## Stationary versus exponential phase proteome of Rhodotorula toruloides on xylose [1-167 of 1007]

Rhodotorula toruloides was grown in batch bioreactors on xylose as the only carbon source. Cells from exponential growth at 48 h, with nitrogen in excess, were compared with cells at 168 h in stationary phase, after nitrogen exhaustion and lipid accumulation. Protein levels were compared at constant total protein, so the changes reflect how the proteome is allocated.

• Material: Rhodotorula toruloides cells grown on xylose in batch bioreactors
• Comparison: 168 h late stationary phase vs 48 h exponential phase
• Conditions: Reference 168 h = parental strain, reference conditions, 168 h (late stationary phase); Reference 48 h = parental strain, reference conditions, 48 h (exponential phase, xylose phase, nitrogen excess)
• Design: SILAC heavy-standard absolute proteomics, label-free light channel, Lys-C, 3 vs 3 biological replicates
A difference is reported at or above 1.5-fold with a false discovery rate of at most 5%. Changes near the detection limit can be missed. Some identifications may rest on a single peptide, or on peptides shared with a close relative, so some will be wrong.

Of 2966 proteins tested, 504 were higher and 503 lower in “Reference 168 h” than in “Reference 48 h”.

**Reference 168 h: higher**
RHTO_04283 (NADH dehydrogenase [ubiquinone] 1 alpha subcomplex subunit 4) [M7X755]: 41×, q=7e-05; RHTO_06849 (Uncharacterized protein) [M7X134]: 28×, q=0.0002; RHTO_00747 (Allergen) [M7XQI3]: 24×, q=2e-06; RHTO_07163 (Uncharacterized protein) [M7XHQ2]: 20×, q=4e-05; RHTO_05068 (Uncharacterized protein) [M7XXA4]: 14×, q=1e-07; RHTO_03982 (Proteophosphoglycan ppg4) [M7XIF3]: 13×, q=4e-08; RHTO_07889 (Zinc-type alcohol dehydrogenase) [M7XS16]: 13×, q=4e-06; RHTO_05460 (Glucose-repressible protein Grg1) [M7WEP1]: 13×, q=0.0001; RHTO_07434 (HAM1-like N-terminal domain-containing protein) [M7WRA8]: 13×, q=4e-07; RHTO_02024 (Uncharacterized protein) [M7XLT9]: 12×, q=5e-05; RHTO_03558 (Proteophosphoglycan ppg4) [M7WIH9]: 12×, q=1e-07; RHTO_02511 (Phosphatidylethanolamine-binding protein) [M7XK63]: 11×, q=7e-05; RHTO_05268 (SigF-like NTF2-like domain-containing protein) [M7WML8]: 11×, q=4e-06; RHTO_01105 (Uncharacterized protein) [M7WUY9]: 11×, q=2e-07; RHTO_00154 (Uncharacterized protein) [M7X5Y2]: 9.4×, q=2e-05; RHTO_07881 (Uncharacterized protein) [M7WYS5]: 8.7×, q=7e-06; RHTO_03397 (Proteophosphoglycan ppg4) [M7XJZ1]: 8.6×, q=7e-07; RHTO_03169 (Uncharacterized protein) [M7X5S2]: 8.6×, q=7e-05; RHTO_04685 (Alcohol dehydrogenase) [M7X2E8]: 8.4×, q=1e-06; RHTO_01370 (Catalase) [M7XNG2]: 8×, q=4e-06; RHTO_04675 (Hva1_TUDOR domain-containing protein) [M7X2D9]: 7.8×, q=3e-06; RHTO_06683 (Uncharacterized protein) [M7XD67]: 7.4×, q=0.0002; RHTO_04167 (Rho GTPase-activating protein) [M7WGR5]: 7.1×, q=0.004; RHTO_05399 (Uncharacterized protein) [M7WF27]: 7×, q=9e-07; RHTO_00290 (Protein rds1) [M7WZ08]: 7×, q=9e-06; RHTO_03699 (60S ribosomal protein l28) [M7WQK2]: 6.9×, q=3e-07; RHTO_01349 (Lactam utilization protein LamB) [M7WMG6]: 6.8×, q=1e-06.
RHTO_00694 (Fasciclin domain family protein) [M7WX33]: 6.7×, q=1e-06; RHTO_05461 (Glucose-repressible protein Grg1) [M7XFJ5]: 6.7×, q=4e-07; RHTO_02711 (Uncharacterized protein) [M7X4E8]: 6.5×, q=2e-05; RHTO_01389 (Lipase, class 3) [M7WMM0]: 6×, q=0.0004; RHTO_07880 (CsbD-like family protein) [M7XGK6]: 5.8×, q=4e-06; RHTO_00086 (Uncharacterized protein) [M7XZA9]: 5.8×, q=0.0002; RHTO_00031 (Uncharacterized protein) [M7XZ62]: 5.7×, q=5e-06; RHTO_07625 (mRNA stability protein) [M7XSU5]: 5.7×, q=3e-06; RHTO_01716 (Bifunctional dihydroflavonol 4-reductase/flavanone 4-reductase) [M7WUA7]: 5.6×, q=0.007; RHTO_00183 (Proteophosphoglycan ppg4) [M7X6S8]: 5.4×, q=1e-06; RHTO_01391 (Salivary gland secretion 1) [M7XD95]: 5.4×, q=4e-05; RHTO_00661 (Zinc alcohol dehydrogenase) [M7WPB5]: 5.2×, q=1e-06; RHTO_00203 (Allergen) [M7X6U4]: 5.2×, q=1e-05; RHTO_06149 (NmrA-like domain containing protein) [M7X211]: 5.1×, q=7e-07; RHTO_04781 (ThiJ/PfpI domain protein) [M7WVH9]: 5.1×, q=1e-07; RHTO_08131 (Short-chain dehydrogenase/reductase SDR family protein) [M7XRE2]: 5×, q=1e-05; RHTO_05768 (Isocitrate lyase) [M7WLD5]: 5×, q=8e-07; RHTO_02544 (Protein of glutathione-dependent formaldehyde-activating protein family) [M7WRA4]: 4.9×, q=0.0007; RHTO_06123 (Endothelin-converting enzyme, metalloendopeptidase) [M7XJR5]: 4.8×, q=2e-06; RHTO_02467 (Uncharacterized protein) [M7WS13]: 4.7×, q=3e-06; RHTO_01434 (Uncharacterized protein) [M7WMQ2]: 4.6×, q=4e-05; RHTO_01678 (Uncharacterized protein) [M7XN47]: 4.6×, q=2e-06.

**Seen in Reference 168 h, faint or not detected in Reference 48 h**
RHTO_06529 (Uncharacterized protein) [M7X3T4]: 3/3 replicates; RHTO_04413 (Phosphatidylethanolamine-binding protein PEBP) [M7WG64]: 3/3 replicates; RHTO_00586 (Uncharacterized protein) [M7Y0R1]: 3/3 replicates; RHTO_02323 (Protein-L-isoaspartate (D-aspartate) O-methyltransferase) [M7WKK0]: 3/3 replicates; RHTO_00460 (Prefoldin subunit 1) [M7WZF5]: 3/3 replicates; RHTO_01953 (Uncharacterized protein) [M7XLL4]: 3/3 replicates; RHTO_08012 (Nicotinamide riboside kinase) [M7XFP7]: 3/3 replicates; RHTO_06479 (DUF3140 family protein) [M7WJW8]: 3/3 replicates; RHTO_01275 (Allergen) [M7WW30]: 3/3 replicates.
RHTO_05515 (Alpha/beta hydrolase, epoxide hydrolase-like protein) [M7WEU6]: 3/3 replicates; RHTO_00049 (NAD dependent oxidoreductase) [M7X5K8]: 3/3 replicates; RHTO_05918 (WW/Rsp5/WWP domain containing protein) [M7WKD8]: 3/3 replicates; RHTO_07452 (Cation/H+ exchanger) [M7WZ43]: 3/3 replicates; RHTO_02037 (SNF7 family protein, charged multivesicular body protein 6) [M7WSX0]: 3/3 replicates; RHTO_07978 (Uncharacterized protein) [M7WXN6]: 3/3 replicates; RHTO_00504 (Nitrogen assimilation transcription factor) [M7X6T2]: 3/3 replicates; RHTO_05835 (LisH dimerization motif containing protein) [M7XEM2]: 3/3 replicates; RHTO_06776 (Uncharacterized protein) [M7WT29]: 3/3 replicates.
RHTO_02682 (ABC transporter) [M7X3P1]: 3/3 replicates.

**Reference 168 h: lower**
RHTO_06468 (Inositol-3-phosphate synthase) [M7WKI7]: 31×, q=2e-08; RHTO_02327 (DNA helicase) [M7XLG2]: 13×, q=0.0002; RHTO_02029 (Galactose-proton symport) [M7XLU4]: 9.7×, q=5e-05; RHTO_07236 (Phenazine biosynthesis PhzC/PhzF family protein) [M7WSF3]: 8.7×, q=2e-06; RHTO_03685 (MFS monosaccharide transporter) [M7WQ21]: 8.2×, q=1e-06; RHTO_06445 (Ribonucleoside-diphosphate reductase) [M7WDC1]: 7.9×, q=1e-05; RHTO_04829 (DNA ligase) [M7X3H1]: 7.2×, q=8e-06; RHTO_07832 (DNA helicase) [M7WQY2]: 7×, q=4e-05; RHTO_06555 (Aldo/keto reductase) [M7X3P9]: 6.5×, q=5e-05; RHTO_07844 (D-arabinitol dehydrogenase) [M7XGH5]: 6.5×, q=3e-07.
RHTO_01131 (DnaJ family protein) [M7WV08]: 5.9×, q=4e-05; RHTO_01970 (Xylitol dehydrogenase) [M7WT79]: 5.6×, q=3e-07; RHTO_01473 (DNA helicase) [M7WUT3]: 5.2×, q=0.0003; RHTO_02697 (Elongation factor 3) [M7X3Q5]: 5.1×, q=1e-07; RHTO_03922 (Elongation factor 1-gamma) [M7XIA4]: 5.1×, q=8e-07; RHTO_03911 (Delta-9 fatty acid desaturase) [M7XI95]: 4.9×, q=0.0002; RHTO_01523 (Ribosome biogenesis protein Sqt1) [M7WUX7]: 4.8×, q=0.001; RHTO_01781 (DNA helicase) [M7WTW7]: 4.6×, q=0.0001; RHTO_05446 (FAD dependent oxidoreductase) [M7XFI4]: 4.5×, q=0.03; RHTO_06677 (DNA topoisomerase 2) [M7WCM6]: 4.4×, q=6e-05.
MEF1 (Elongation factor G, mitochondrial) [M7X2J1]: 4.4×, q=6e-06; RHTO_05437 (ABC bile acid transporter) [M7WMI2]: 4.4×, q=0.001; RHTO_00055 (Chromosome segregation protein, Pcs1) [M7WYC5]: 4.3×, q=0.002; RHTO_02705 (Regulator of G protein signaling superfamily protein) [M7XM32]: 4.3×, q=0.02; RHTO_01629 (L-iditol 2-dehydrogenase) [M7XCQ6]: 4.2×, q=7e-07; RHTO_00205 (Biotin synthase) [M7WYU1]: 4.2×, q=0.0001; RHTO_06566 (AAA family ATPase) [M7WKD9]: 4.2×, q=0.0005; RHTO_00602 (Aldo-keto reductase) [M7XQJ0]: 4.2×, q=0.0004; RHTO_05923 (DNA polymerase alpha subunit B) [M7WKE4]: 3.9×, q=0.0002; RHTO_00949 (Pyridoxal 4-dehydrogenase) [M7WWH0]: 3.7×, q=3e-07.
RHTO_00373 (L-xylulose reductase) [M7X791]: 3.7×, q=3e-07; RHTO_01960 (Phenylalanine ammonia-lyase) [M7WT69]: 3.7×, q=5e-05; RHTO_01211 (DNA/RNA helicase, DEAD/DEAH box type) [M7WV75]: 3.7×, q=1e-05; RHTO_01922 (Alcohol dehydrogenase (NADP+)) [M7WTN9]: 3.5×, q=3e-07; RHTO_00671 (Cell division control protein Cdc28) [M7WPC2]: 3.4×, q=0.0004; RHTO_06569 (Expansin family protein) [M7WCT9]: 3.3×, q=1e-05; RHTO_04696 (Extracellular metalloproteinase) [M7WV90]: 3.3×, q=6e-05; RHTO_01695 (Adenosylhomocysteinase) [M7WUU3]: 3.3×, q=4e-07; RHTO_00061 (Mannan endo-1,4-beta-mannosidase, glycoside hydrolase family 5 protein) [M7XZ89]: 3.3×, q=0.002; RHTO_04405 (Isoleucyl-trna synthetase) [M7X6U6]: 3.3×, q=5e-07.
RHTO_00690 (DNA primase) [M7WWD9]: 3.2×, q=3e-05; RHTO_04741 (ATP-dependent rna helicase ded1) [M7WVD8]: 3.1×, q=4e-05; RHTO_01714 (Long-chain fatty alcohol oxidase, FAO1) [M7XCZ0]: 3.1×, q=0.02; RHTO_07080 (S-adenosylmethionine synthase) [M7WZ44]: 3.1×, q=5e-07; RHTO_02583 (ABC transporter) [M7WRW9]: 3×, q=0.0004; RHTO_06780 (Elongation factor 3) [M7X097]: 3×, q=9e-06; RHTO_02531 (Valyl-tRNA synthetase) [M7XK83]: 3×, q=5e-07; RHTO_05999 (Sidoreflexin) [M7XEB1]: 3×, q=2e-05; RHTO_01574 (C2H2 finger and ankyrin domain protein) [M7XCK8]: 3×, q=0.0008.

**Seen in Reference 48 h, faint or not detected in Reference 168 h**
RHTO_01480 (Uncharacterized protein) [M7XNS9]: 3/3 replicates; RHTO_01252 (C-22 sterol desaturase) [M7WNB5]: 3/3 replicates; RHTO_04276 (Pyridoxamine phosphate oxidase family protein) [M7WGE2]: 3/3 replicates; RHTO_04891 (NADH dehydrogenase [ubiquinone] 1 alpha subcomplex subunit 4) [M7X319]: 3/3 replicates; RHTO_01745 (Squalene monooxygenase) [M7XBZ9]: 3/3 replicates; RHTO_00371 (Mitochondrial inner membrane protease ATP23) [M7Y024]: 3/3 replicates; RHTO_04821 (Glyoxalase/bleomycin resistance protein/dioxygenase) [M7WVM0]: 3/3 replicates; RHTO_04128 (Ceramide very long chain fatty acid hydroxylase) [M7WP55]: 3/3 replicates; RHTO_05220 (Glutathione S-transferase) [M7XGN6]: 3/3 replicates; RHTO_03657 (Very-long-chain (3R)-3-hydroxyacyl-CoA dehydratase) [M7XIX2]: 3/3 replicates; RHTO_06626 (Arrestin-like, N-terminal and Immunoglobulin E-set domain protein) [M7WK25]: 3/3 replicates; RHTO_00652 (Class II aldolase/adducin domain containing protein) [M7XQ93]: 3/3 replicates; RHTO_04070 (NAD-dependent epimerase/dehydratase) [M7XI23]: 3/3 replicates; RHTO_07870 (Amid-like NADH oxidoreductase) [M7XGJ6]: 3/3 replicates; RHTO_03571 (Lipoyl synthase, mitochondrial) [M7WR32]: 3/3 replicates; MCM7 (DNA replication licensing factor MCM7) [M7X574]: 3/3 replicates; RHTO_08043 (Glycoside hydrolase family 26 protein) [M7WXW3]: 3/3 replicates; RHTO_04417 (GTPase inhibitor) [M7WMW9]: 3/3 replicates; RHTO_04711 (Vacuolar sorting protein, Vps52/Sac2 family protein) [M7WVA5]: 3/3 replicates; RHTO_02121 (VPS9 domain protein) [M7WTR5]: 3/3 replicates; RHTO_01498 (Cystathionine gamma-lyase) [M7WUV4]: 3/3 replicates; RHTO_07898 (Nucleolar protein 12 family protein) [M7WR45]: 3/3 replicates; RHTO_06567 (Uncharacterized protein) [M7WJS3]: 3/3 replicates; RHTO_07204 (AFG1 family mitochondrial ATPase) [M7X037]: 3/3 replicates.
RHTO_07258 (Uncharacterized protein) [M7XHZ4]: 3/3 replicates; RHTO_03083 (CorA family metal ion transporter) [M7X5I7]: 3/3 replicates; RHTO_03153 (Tryptophanyl-trna synthetase) [M7X5Q7]: 3/3 replicates; RHTO_04309 (Aminotransferase, class V/Cysteine desulfurase) [M7WNV3]: 3/3 replicates; RHTO_06924 (Histidinol-phosphatase) [M7X195]: 3/3 replicates; RHTO_01450 (3 tRNA processing endoribonuclease) [M7XNQ5]: 3/3 replicates; RHTO_07895 (Uridine/cytidine kinase) [M7XGM2]: 3/3 replicates; RHTO_05699 (Iron complex transport system ATP-binding protein) [M7X547]: 3/3 replicates; RHTO_03103 (Proteophosphoglycan ppg4) [M7X5K6]: 3/3 replicates; RHTO_07657 (Proteophosphoglycan 5) [M7WZR4]: 3/3 replicates; RHTO_03028 (AP-2 complex subunit mu-1) [M7XN22]: 3/3 replicates; RHTO_01840 (Ubiquitin-conjugating enzyme E2 C) [M7XC82]: 3/3 replicates; RHTO_05524 (Short-chain dehydrogenase/reductase SDR family protein) [M7WLL7]: 3/3 replicates; RHTO_04104 (Diamine N-acetyltransferase) [M7WH84]: 3/3 replicates; RHTO_03501 (WD repeat protein) [M7WQX1]: 3/3 replicates; RHTO_00390 (Golgi apyrase) [M7WZ93]: 3/3 replicates; RHTO_03176 (Isoleucyl-trna synthetase) [M7WXV0]: 3/3 replicates; RHTO_01138 (Helicase SWR1) [M7XP08]: 3/3 replicates; RHTO_06437 (Condensin complex subunit 2) [M7X411]: 3/3 replicates; RHTO_06658 (Acyl-protein thioesterase 1) [M7X3D2]: 3/3 replicates; RHTO_05963 (Pre-mRNA cleavage complex 2 protein Pcf11) [M7WDE8]: 3/3 replicates; RHTO_00298 (Component of oligomeric golgi complex 2) [M7X727]: 3/3 replicates; RHTO_07556 (Protein of chromatin modification-related protein EAF7 family) [M7XH59]: 3/3 replicates; RHTO_06006 (MAGE family protein) [M7WTT3]: 3/3 replicates.
RHTO_00464 (Hexaprenyl-diphosphate synthase) [M7X6P6]: 3/3 replicates; RHTO_04907 (Outer membrane protein, IML2, mitochondrial/Tetratricopeptide repeat protein 39) [M7WVX6]: 3/3 replicates.

DNA replication proteins, translation elongation factors, inositol-3-phosphate synthase and xylose-pathway dehydrogenases are lower in stationary phase. Catalase, glutathione peroxidase and several uncharacterized proteins are higher. Two paralogous NADH dehydrogenase 1 alpha subcomplex subunit 4 proteins move in opposite directions, which suggests a phase-dependent switch between isoforms.